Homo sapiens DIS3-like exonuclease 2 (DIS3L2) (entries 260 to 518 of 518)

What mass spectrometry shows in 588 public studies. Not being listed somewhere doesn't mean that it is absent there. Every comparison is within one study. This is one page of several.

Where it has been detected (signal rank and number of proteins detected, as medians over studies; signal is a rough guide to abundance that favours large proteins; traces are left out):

• pancreatic tumor | no. 3600 of 8200 (2 studies, 3500 to 3700)
• KM12SM cells | no. 3200 of 6700 (1 study)
• induced pluripotent stem cells | no. 3500 of 7800 (9 studies, middle half 2900 to 4300)
• esophagus | no. 3100 of 6000 (1 study)
• N/TERT keratinocytes | no. 2700 of 4700 (1 study)
• left atrium | no. 2900 of 5300 (1 study)
• HT-29 cells | no. 3600 of 8300 (4 studies, 2600 to 4300)
• AGS cells | no. 3200 of 6400 (2 studies, 3100 to 3300)
• SW620 cells | no. 3300 of 6800 (3 studies, 3000 to 3600)
• HEL cells | no. 3000 of 5500 (1 study)
• breast tumor | no. 3100 of 5800 (2 studies, 2900 to 3300)
• neural stem cells | no. 3700 of 8400 (2 studies, 3400 to 4000)
• neural progenitor cells | no. 3400 of 7300 (3 studies, 3200 to 4100)
• LS174T cells | no. 2800 of 4700 (2 studies, 2400 to 3200)
• diffuse intrinsic pontine glioma cells | no. 2500 of 3800 (1 study)
• SK-N-BE(2) cells (Homo sapiens with Human alphaherpesvirus 3) | no. 3000 of 5600 (1 study)
• endothelial colony forming cells | no. 3700 of 8300 (1 study)
• MEG-01 cells | no. 3500 of 7300 (2 studies, 3200 to 3800)
• adrenal gland | no. 3400 of 6900 (2 studies, 2700 to 4100)
• Ramos cells | no. 3000 of 5500 (2 studies, 2800 to 3300)
• nasal epithelium ALI culture (Homo sapiens with Severe acute respiratory syndrome coronavirus 2) | no. 2700 of 4300 (1 study)
• SW480 cells | no. 3700 of 7900 (5 studies, 2500 to 5900)
• CD34+ hematopoietic stem/progenitor cells | no. 3400 of 7000 (1 study)
• VCaP cells | no. 3500 of 7100 (1 study)
• HEK293 cells | no. 3500 of 7200 (20 studies, middle half 2800 to 4700)
• iPSC-derived midbrain dopaminergic neurons | no. 3400 of 6800 (2 studies, 3200 to 3700)
• HPNE cells | no. 2900 of 4900 (1 study)
• RPTEC/TERT1 cells | no. 2600 of 4000 (1 study)
• NIH:OVCAR-3 cells | no. 2900 of 4900 (1 study)
• Merkel cell carcinoma xenograft tumor (Homo sapiens with Mus musculus) | no. 4300 of 11000 (1 study)
• enteroids | no. 3300 of 6300 (1 study)
• THP-1 cells | no. 3300 of 6200 (6 studies, 2500 to 4000)
• HBEC3-KT cells | no. 2900 of 4600 (1 study)
• 293T cells | no. 3700 of 7600 (1 study)
• HUVEC | no. 3600 of 7500 (4 studies, 2900 to 4300)
• MCF-7 cells | no. 3500 of 7100 (12 studies, middle half 2400 to 4000)
• Caco-2 cells (Homo sapiens with Severe acute respiratory syndrome coronavirus 2) | no. 3000 of 5200 (1 study)
• EBC-1 cells | no. 3500 of 7100 (1 study)
• right atrium | no. 3100 of 5200 (2 studies, 3000 to 3100)
• low-grade serous ovarian carcinoma cell lines | no. 3100 of 5500 (1 study)
• skin organoid epidermis | no. 3600 of 7100 (1 study)
• HEK293T cells | no. 3700 of 7700 (12 studies, middle half 3300 to 4700)
• mammary xenograft tumor (Homo sapiens with Mus musculus) | no. 3800 of 8100 (1 study)
• H9 embryonic stem cells | no. 2900 of 4600 (1 study)
• K562 cells | no. 3600 of 7300 (9 studies, middle half 2900 to 4300)
• brain | no. 3100 of 5500 (2 studies, 2100 to 4200)
• Calu-3 cells (Homo sapiens with Severe acute respiratory syndrome coronavirus 2) | no. 3700 of 7400 (3 studies, 2100 to 4900)
• 293T cells (Homo sapiens with Severe acute respiratory syndrome coronavirus 2) | no. 3700 of 7600 (1 study)
• peripheral blood mononuclear cells | no. 3300 of 6100 (4 studies, 2300 to 4100)
• BE(2)-C cells | no. 3700 of 7400 (1 study)
• nasal epithelium ALI culture | no. 2800 of 4300 (1 study)
• PC-3 cells | no. 3500 of 6600 (8 studies, middle half 2900 to 4200)
• placenta barrier model | no. 3600 of 7000 (1 study)
• cerebral organoids | no. 3500 of 6500 (6 studies, 2000 to 4200)
• SK-BR-3 cells | no. 3200 of 5700 (2 studies, 2600 to 3900)
• HCCLM3 cells | no. 3300 of 5800 (1 study)
• iPSC-derived macrophages | no. 4100 of 9100 (1 study)
• MV4-11 cells | no. 3600 of 7000 (4 studies, 2700 to 4300)
• EA.hy926 cells | no. 3800 of 7900 (2 studies, 3000 to 4700)
• NT2-D1 cells | no. 3000 of 4800 (1 study)
• skin fibroblasts | no. 3100 of 5000 (4 studies, 2500 to 4500)
• LX-2 cells | no. 3700 of 7300 (2 studies, 3300 to 4100)
• tumor | no. 3400 of 6200 (1 study)
• double-positive cells | no. 3300 of 5800 (1 study)
• Huh7 cells (Homo sapiens with SARS coronavirus) | no. 3500 of 6500 (1 study)
• pancreatic islets | no. 3300 of 5800 (2 studies, 2800 to 3900)
• trophectoderm-like cells | no. 4100 of 8600 (1 study)
• prostate cancer cells | no. 4300 of 9600 (1 study)
• dermal lymphatic endothelial cells | no. 3000 of 4600 (1 study)
• ES-2 cells | no. 3100 of 4800 (1 study)
• pancreatic cancer cells | no. 3700 of 7000 (2 studies, 3400 to 4000)
• HMy2.C1R cells | no. 3900 of 7700 (1 study)
• dentate gyrus | no. 3100 of 4900 (1 study)
• colon cancer cells | no. 3500 of 6100 (1 study)
• neurons | no. 3400 of 5800 (1 study)
• stem cell-derived cerebral organoids | no. 3300 of 5600 (1 study)
• Huh7 cells | no. 3900 of 7600 (7 studies, 2500 to 4600)
• valve interstitial cells | no. 3900 of 7600 (1 study)
• embryoid bodies | no. 3800 of 7200 (1 study)
• kidney tubulointerstitium | no. 3700 of 6800 (1 study)
• Burkitt lymphoma tumor | no. 3100 of 4900 (1 study)
• OVCAR-8 cells | no. 3600 of 6300 (2 studies, 3500 to 3800)
• stem cell-derived islets | no. 3100 of 4700 (1 study)
• iPSC-derived astrocytes | no. 3800 of 6900 (2 studies, 3800 to 3900)
• pericytes (Homo sapiens with Severe acute respiratory syndrome coronavirus 2) | no. 3700 of 6500 (1 study)
• iPSC-derived cardiomyocyte differentiation culture | no. 3000 of 4400 (1 study)
• pericytes (Homo sapiens with Human immunodeficiency virus 1 with Severe acute respiratory syndrome coronavirus 2) | no. 3700 of 6500 (1 study)
• Jurkat cells | no. 3900 of 7200 (8 studies, middle half 2600 to 4200)
• left ventricle | no. 3600 of 6200 (3 studies, 2900 to 3900)
• Huh7 cells (Homo sapiens with Severe acute respiratory syndrome coronavirus 2) | no. 4000 of 7600 (1 study)
• HPAF-II cells | no. 3200 of 4900 (1 study)
• breast | no. 3700 of 6600 (2 studies, 3700 to 3800)
• pericytes | no. 3800 of 6500 (1 study)
• naive T cells | no. 3400 of 5400 (1 study)
• kidney | no. 3500 of 5400 (2 studies, 3000 to 3900)
• dermal fibroblasts | no. 3800 of 6400 (3 studies, 3700 to 4200)
• liver sinusoidal endothelial cells | no. 3900 of 6800 (1 study)
• NCI-H2030 cells | no. 3700 of 6200 (1 study)
• H441 cells | no. 4200 of 7700 (2 studies, 3900 to 4500)
• gingival fibroblasts (Homo sapiens with Human alphaherpesvirus 1) | no. 3400 of 5200 (1 study)
• H460 cells | no. 3800 of 6500 (1 study)
• KYSE-270 cells | no. 4300 of 8300 (1 study)
• OVCAR-3 cells | no. 4400 of 8700 (2 studies, 3900 to 4900)
• DU145 cells | no. 3700 of 6000 (1 study)
• NCI-H292 cells | no. 3700 of 6000 (1 study)
• patient-derived tumoroids | no. 3900 of 6600 (1 study)
• jejunal enterocytes | no. 3800 of 6200 (1 study)
• dermal microvascular endothelial cells | no. 3900 of 6700 (2 studies, 3200 to 4700)
• NCI-H660 cells | no. 4700 of 9500 (1 study)
• Capan-2 cells | no. 3400 of 4900 (1 study)
• mobilized peripheral blood CD34+ cells | no. 4400 of 8300 (1 study)
• SK-MEL-147 cells | no. 4300 of 8000 (1 study)
• astrocytes | no. 3600 of 5600 (1 study)
• brain microvascular endothelial cells | no. 3500 of 5300 (3 studies, 2600 to 3900)
• BT-549 cells | no. 4100 of 7000 (3 studies, 2400 to 4300)
• skin tumor | no. 3900 of 6500 (1 study)
• colon | no. 3600 of 5600 (2 studies, 3000 to 4300)
• iPSC-derived midbrain progenitor cells | no. 4000 of 6700 (1 study)
• monocyte-derived macrophages | no. 3700 of 5800 (2 studies, 3400 to 4000)
• KM12 cells | no. 3600 of 5500 (2 studies, 2600 to 4700)
• AC16 cells | no. 3900 of 6500 (2 studies, 3700 to 4200)
• A549-ACE2 cells (Homo sapiens with Severe acute respiratory syndrome-related coronavirus) | no. 3700 of 5700 (1 study)
• sperm | no. 4100 of 6800 (2 studies, 3400 to 4800)
• HUVEC-CS cells | no. 3800 of 5900 (1 study)
• astrocytes (Homo sapiens with Severe acute respiratory syndrome coronavirus 2) | no. 3700 of 5600 (1 study)
• KM12L4a cells | no. 3700 of 5600 (1 study)
• cultured breast cell line | no. 4100 of 6900 (1 study)
• H4 cells | no. 3600 of 5100 (1 study)
• KURAMOCHI cells | no. 3500 of 5100 (1 study)
• umbilical vein endothelial cells | no. 3900 of 6200 (2 studies, 3600 to 4300)
• OPM-2 cells | no. 4500 of 8100 (1 study)
• exocrine pancreas | no. 4100 of 6700 (1 study)
• RCC4 cells | no. 4000 of 6300 (1 study)
• U-87 MG cells | no. 4500 of 7900 (2 studies, 3300 to 5600)
• ovarian tumor | no. 4300 of 7300 (3 studies, 3300 to 4800)
• jejunal mucosa | no. 4100 of 6400 (1 study)
• leukemic stem/progenitor cells | no. 4500 of 7800 (1 study)
• microglia | no. 4300 of 7200 (1 study)
• MFM223 and MDA-MB-231 cells | no. 4300 of 6900 (1 study)
• GP2d cells | no. 4100 of 6200 (1 study)
• astrocytes (Homo sapiens with Human immunodeficiency virus 1 with Severe acute respiratory syndrome coronavirus 2) | no. 3900 of 5600 (1 study)
• soleus muscle | no. 4000 of 5800 (1 study)
• Huh7 cells (Homo sapiens with MERS coronavirus) | no. 4300 of 6900 (1 study)
• Hep3B2.1-7 cells | no. 4300 of 6600 (1 study)
• SNU-423 cells | no. 4300 of 6600 (1 study)
• head and neck squamous cell carcinoma tumor | no. 5100 of 9200 (1 study)
• colorectal adenoma | no. 4200 of 6300 (2 studies, 3600 to 4900)
• colon goblet cells | no. 4400 of 6800 (1 study)
• colon organoids | no. 4600 of 7500 (1 study)
• gastric cancer cell lines | no. 4700 of 7500 (1 study)
• proximal tubular epithelial cells | no. 4400 of 6400 (1 study)
• hepatic stellate cells | no. 4400 of 6400 (1 study)
• LP-1 cells | no. 5100 of 8100 (1 study)
• BLM cells | no. 5000 of 7700 (1 study)
• liver metastasis | no. 4900 of 7000 (1 study)
• OV231 cells | no. 5000 of 7200 (1 study)
• PANC-1 cells | no. 5300 of 8200 (2 studies, 5100 to 5500)
• HEK293 Flp-In cells | no. 5400 of 8400 (1 study)
• Flp-In T-REx 293 cells | no. 5600 of 8300 (1 study)
• LNCaP cells | no. 6100 of 8800 (1 study)

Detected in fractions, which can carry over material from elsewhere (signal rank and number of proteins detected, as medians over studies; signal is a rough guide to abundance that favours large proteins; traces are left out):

• fibroblasts, cytosol (Homo sapiens with Murine respirovirus) | no. 830 of 5900 (1 study)
• fibroblasts, cytosol | no. 880 of 6100 (1 study)
• angular gyrus, sarkosyl-insoluble fraction | no. 2000 of 7500 (1 study)

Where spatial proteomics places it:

• cytosol | HEK293 cells, SGBS adipocytes, SGBS preadipocytes, iNeurons, A549 cells

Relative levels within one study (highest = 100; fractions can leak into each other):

• HCC38 cells 100, MDA-MB-157 cells 75, BT-20 cells 70, HCC1143 cells 66, down to MCF7 cells 56
• MDA-MB-231 cells 100, MDA-MB-453 cells 91, HCC1599 cells 87, HCC2157 cells 68, down to HCC1937 cells 54
• RKO cells 100, induced pluripotent stem cells 56, HT-29 cells 55
• OCI-AML2 cells 100, HEL92.1.7 cells 90, ML-2 cells 87, SIG-M5 cells 83, down to ME-1 cells 17
• COR-L24 cells 100, TT cells 65, KYSE-270 cells 37, SU.86.86 cells 12
• SK-N-AS cells 100, CAL-33 cells 54, HEK293T cells 40, Jurkat cells 32
• HCT116 cells 100, RPE1 cells 83, U2OS cells 73, HEK293T cells 50
• HepG2 cells 100, SNU-182 cells 92, HLF cells 78, PLC/PRF/5 cells 72, down to HuH-1 cells 48
• Panc 10.05 cells 100, AsPC-1 cells 33, MIA PaCa-2 cells 29, HPAC cells 16, down to PANC-1 cells 2
• K562 cells 100, U2OS cells 73, HepG2 cells 65, RKO cells 58, down to LNCaP cells 8
• HepG2 cells 100, SNU-182 cells 92, HLF cells 77, PLC/PRF/5 cells 72, down to HuH-1 cells 48

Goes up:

• EBV infection (2 days) vs uninfected [primary B cells isolated from human peripheral blood and cultured]: 1.7× (n=3)
• EBV infection (4 days) vs uninfected [primary B cells isolated from human peripheral blood and cultured]: 1.6× (n=3)
• EBV infection (7 days) vs uninfected [primary B cells isolated from human peripheral blood and cultured]: 1.4× (n=3)
• EBV infection (28 days) vs uninfected [primary B cells isolated from human peripheral blood and cultured]: 1.4× (n=3)
• SARS-CoV-2 infection (24 h) vs mock [human Calu-3 cells]: 1.8× (n=3)
• day 43 vs day 0 of differentiation [human cerebral organoids derived from stem cells]: 1.4× (n=4)
• day 70 vs day 0 of differentiation [human cerebral organoids derived from stem cells]: 1.6× (n=4)
• day 120 vs day 0 of differentiation [human cerebral organoids derived from stem cells]: 1.5× (n=4)
• cortical organoids (IDMA medium) vs undifferentiated iPSCs [10-week cortical organoids differentiated from human induced pluripotent stem cells vs human induced pluripotent stem cells (UCLiOO017-A-1 line)]: 2.6× (n=3)
• cortical organoids (BrainPhys medium) vs undifferentiated iPSCs [10-week cortical organoids differentiated from human induced pluripotent stem cells vs human induced pluripotent stem cells (UCLiOO017-A-1 line)]: 2.1× (n=3)
• 14 days of differentiation (PBS) vs undifferentiated [human neural stem cells differentiated in culture for 14 days vs human neural stem cells in culture]: 1.5× (n=3)
• rosiglitazone vs solvent control [adipocytes differentiated in culture from stromal vascular fraction cells of human subcutaneous adipose tissue]: 1.9× (n=7)
• 5 µM FRB44 vs untreated [patient-derived GNS166 glioma stem cells cultured as adherent neural stem cell cultures]: 2× (n=4)
• 5 µM FRB56 vs untreated [patient-derived GNS166 glioma stem cells cultured as adherent neural stem cell cultures]: 1.8× (n=4)
• E326K GCase overexpression vs empty vector [human Flp-In T-REx HEK293 cells inducibly expressing V5-FLAG-tagged GCase or empty vector]: 1.3× (n=2)
• Ngn2-induced neurons (18 days) vs hiPSCs [human hiPSC-derived Ngn2-induced neurons vs human hiPSCs]: 2.6× (n=2)
• day 8 vs day 0 of neuronal differentiation [H9 human embryonic stem cells differentiating into induced neurons by NGN2 induction]: 1.3× (n=2)
• day 10 vs day 0 of neuronal differentiation [H9 human embryonic stem cells differentiating into induced neurons by NGN2 induction]: 1.4× (n=2)
• day 12 vs day 0 of neuronal differentiation [H9 human embryonic stem cells differentiating into induced neurons by NGN2 induction]: 1.4× (n=2)
• day 7 of neuronal induction vs undifferentiated iPSCs [human iPSC-derived cells carrying doxycycline-inducible NGN2, cultured feeder-free]: 1.8× (n=3)
• day 14 of neuronal induction vs undifferentiated iPSCs [human iPSC-derived cells carrying doxycycline-inducible NGN2, cultured feeder-free]: 2.1× (n=3)
• day 60 vs day 5 of maturation, wild type [human iPSC-derived cardiomyocytes]: 2.1× (n=3)
• day 7 of neuronal differentiation vs undifferentiated iPSCs [human KOLF2.1J iPSCs differentiated into neurons in culture]: 1.7× (n=5)
• day 10 of neuronal differentiation vs undifferentiated iPSCs [human KOLF2.1J iPSCs differentiated into neurons in culture]: 2.2× (n=5)
• day 14 of neuronal differentiation vs undifferentiated iPSCs [human KOLF2.1J iPSCs differentiated into neurons in culture]: 2.7× (n=5)
• day 21 of neuronal differentiation vs undifferentiated iPSCs [human KOLF2.1J iPSCs differentiated into neurons in culture]: 3.1× (n=5)
• day 28 of neuronal differentiation vs undifferentiated iPSCs [human KOLF2.1J iPSCs differentiated into neurons in culture]: 3.2× (n=5)
• imatinib-resistant ImR vs parental K562, both drug-free [human K562 chronic myeloid leukemia cells and their imatinib-resistant derivative ImR]: 1.3× (n=4)
• 10-fold excess cysteine vs complete medium (24 h) [human K562 cells]: 2.7× (n=4)
• hepatocellular carcinoma tumor vs adjacent non-tumor tissue [liver tissue from patients with hepatocellular carcinoma]: 3.2× (n=124)
• radioresistant vs parental (radiosensitive) [human MDA-MB-231 triple-negative breast cancer cells]: 1.6× (n=3)
• 8 days vs 0 min of differentiation [human pluripotent stem cells differentiating into cerebral organoids]: 1.3× (n=4)

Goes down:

• long-term zinc treatment vs untreated [human 22Rv1 prostate cancer cells]: 1.9× (n=3)
• RS-35d (20 µM, 24 h) vs DMSO vehicle [human BxPC-3 pancreatic ductal adenocarcinoma cells]: quantified only in Control (n=3)
• Toxoplasma gondii infection vs uninfected [cultured human cells]: quantified only in uninfected (n=6)
• neoplastic parenchyma vs histologically healthy acinar parenchyma [microdissected parenchymal regions of pancreas from pancreatic ductal adenocarcinoma patients]: 3.3× (n=9)
• STIL vs FOXJ1-negative epithelium [laser-microdissected epithelial cells from human fallopian tube lesions and high-grade serous carcinoma]: 1.6× (n=8)
• Alzheimer's disease (Braak 4-6) vs non-demented controls (Braak 0-3) [frontal cortex tissue homogenates from human donors]: 1.6× (n=30)
• cerebral amyloid angiopathy vs non-demented controls (Braak 0-3) [frontal cortex tissue homogenates from human donors]: 2.3× (n=5)
• 25 µM mitragynine (24 h) vs DMSO vehicle [human HT-29 colorectal adenocarcinoma cells]: quantified only in vehicle control (n=5)
• day 7 of differentiation vs day 0 iPSCs [human Ff-I01 iPSCs differentiated into hepatocyte-like cells in 2D culture]: 2.5× (n=3)
• day 9 of differentiation vs day 0 iPSCs [human Ff-I01 iPSCs differentiated into hepatocyte-like cells in 2D culture]: 2.1× (n=3)
• day 11 of differentiation vs day 0 iPSCs [human Ff-I01 iPSCs differentiated into hepatocyte-like cells in 2D culture]: 2.1× (n=3)
• day 13 of differentiation vs day 0 iPSCs [human Ff-I01 iPSCs differentiated into hepatocyte-like cells in 2D culture]: 2.2× (n=3); this study has 2 more such comparisons
• LNCaP prostate cancer cells vs benign RWPE-1 cells, both in MEM [human LNCaP prostate cancer cells vs human RWPE-1 benign prostate epithelial cells]: 1.9× (n=3)
• palbociclib (7 days) vs DMSO [serum-free culture medium of human MDA-MB-231 breast cancer cells]: 1.3× (n=3)
• 5 uM brequinar (24 h) vs DMSO [human PaTu-8902 pancreatic cancer cells]: 1.7× (n=3)
• 500 nM brequinar (7 days) vs DMSO [human PaTu-8902 pancreatic cancer cells]: 2× (n=3)
• 5 uM brequinar (7 days) vs DMSO [human PaTu-8902 pancreatic cancer cells]: 2.2× (n=3)
• CTCF degradation by IAA (48 h) vs untreated [human SEM B-cell acute lymphoblastic leukemia cells carrying an auxin-inducible degron on CTCF]: 1.3× (n=3)
• TBXT-inhibiting DARPin D4 vs control DARPin E3_5, both with non-targeting sgRNA [human UM-Chor1 chordoma cells expressing Cas9]: 1.5× (n=3)

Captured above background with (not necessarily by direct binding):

• XRN1 pull-down vs GFP pull-down, mock-infected [immunoprecipitates from cultured human cells]: quantified only in XRN1 mock (n=2)
• XRN1 pull-down vs GFP pull-down, Sindbis virus-infected [immunoprecipitates from cultured human cells]: quantified only in XRN1 SINV (n=3)
• nucleosome pull-down vs empty beads [streptavidin-bead pull-downs from human HEK293T cell lysate]: quantified only in nucleosome (n=3)
• chromatosome (unmodified H1.2) pull-down vs empty beads [streptavidin-bead pull-downs from human HEK293T cell lysate]: quantified only in chromatosome unmodified (n=3)

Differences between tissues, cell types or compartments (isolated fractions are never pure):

• nucleus vs cytosol, resting cells [Homo sapiens CD4+ T cells]: 4.1× lower (n=3)
• membrane/organelle fraction vs cytosol, resting cells [Homo sapiens CD4+ T cells]: 3× lower (n=3)
• fibroblasts vs iPSCs [Homo sapiens]: 1.6× higher (n=3)
• neurites vs somata, wild-type ZNF804A [Homo sapiens iPSC-derived cortical neurons]: 1.6× higher (n=5)
• nucleus vs whole cell input [human neural stem cells]: 1.7× lower (n=4)
• nucleus vs cytosol [human neural stem cells]: 1.6× lower (n=4)
• RKO cells vs iPSCs [Homo sapiens]: 1.8× higher (n=3)

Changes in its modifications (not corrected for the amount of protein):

• S139 phosphorylation (Q8IYB7): 2 µM rosiglitazone vs solvent control [differentiated human SGBS adipocytes at day 12]: 30× higher (n=4)
• S154 phosphorylation (Q8IYB7): 2 µM rosiglitazone vs solvent control [differentiated human SGBS adipocytes at day 12]: quantified only in rosiglitazone (n=4)
• S173 phosphorylation (Q8IYB7): cisplatin for 24 h vs untreated, V5 control cells [human OVCAR5 ovarian cancer cells]: 1.9× lower (n=4)
• S194 phosphorylation (Q8IYB7): 10% serum (10 min) vs untreated [human cardiac myocytes (HCM) in culture]: 11× higher (n=4)
• S31 phosphorylation (Q8IYB7): vincristine vs untreated [human BE(2)-C MYCN-amplified neuroblastoma cells]: 3.1× higher (n=3)
• S31 phosphorylation (Q8IYB7): 30 min anti-IgM stimulation vs unstimulated, both with DMSO solvent [human BL-2 Burkitt lymphoma cells]: 3.3× lower (n=2)
• S31 phosphorylation (Q8IYB7): 10% serum (10 min) vs untreated [human cardiac myocytes (HCM) in culture]: 2× lower (n=4)
• S31 phosphorylation (Q8IYB7): Salmonella infection (30 min) vs uninfected [human HCT116 cells]: 2.3× lower (n=3)
• S31 phosphorylation (Q8IYB7): MRTX1257 (24 h) vs DMSO [human MIA PaCa-2 pancreatic cancer cells]: 1.8× lower (n=4)
• S31 phosphorylation (Q8IYB7): vvDD-IL2 vaccinia virus infection vs mock [human PANC-1 pancreatic carcinoma cells]: 2.2× lower (n=4)
• S31 phosphorylation (Q8IYB7): 4 days vs 0 min of differentiation [human pluripotent stem cells differentiating into cerebral organoids]: 1.6× lower (n=4)
• S31 phosphorylation (Q8IYB7): 8 days vs 0 min of differentiation [human pluripotent stem cells differentiating into cerebral organoids]: 1.5× lower (n=4)
• S31 phosphorylation (Q8IYB7): LB-100 (4 µM, 12 h) vs untreated [human SW-480 colorectal adenocarcinoma cells]: 2.2× higher (n=4)
• S31 phosphorylation (Q8IYB7): 10 µM ALGERNON (72 h) vs untreated [human U251 glioblastoma cells]: 2× higher (n=4)
• S875 phosphorylation (Q8IYB7): okadaic acid vs untreated [human retinal pigment epithelial cells]: 1.4× lower (n=3)
• S875 phosphorylation (Q8IYB7): DYRK1B-SFB overexpression (doxycycline, 36 h) vs DYRK1B control line [human RPE1 epithelial cells]: 1.3× higher (n=2)
• S875 phosphorylation (Q8IYB7): 2 µM rosiglitazone vs solvent control [differentiated human SGBS adipocytes at day 12]: 2.6× higher (n=4)
• S875 phosphorylation (Q8IYB7): differentiated adipocytes (solvent) vs preadipocytes [differentiated human SGBS adipocytes at day 12 vs human SGBS preadipocytes]: 1.6× higher (n=4)
• S875 phosphorylation (Q8IYB7): PIK3R2 siRNA vs nonspecific siRNA [human SKOV3 ovarian cancer cells]: 1.9× lower (n=3)
• T505 phosphorylation (Q8IYB7): 10% serum (10 min) vs untreated [human BT-474 cells]: 4.2× higher (n=4)
• Y137 phosphotyrosine (Q8IYB7): BTK L528W vs wild-type BTK, both DMSO-treated [human TMD8 lymphoma cells expressing BTK]: 1.8× higher (n=2)
• Y137 phosphotyrosine (Q8IYB7): pirtobrutinib vs DMSO in wild-type BTK cells [human TMD8 lymphoma cells expressing BTK]: 1.6× higher (n=2)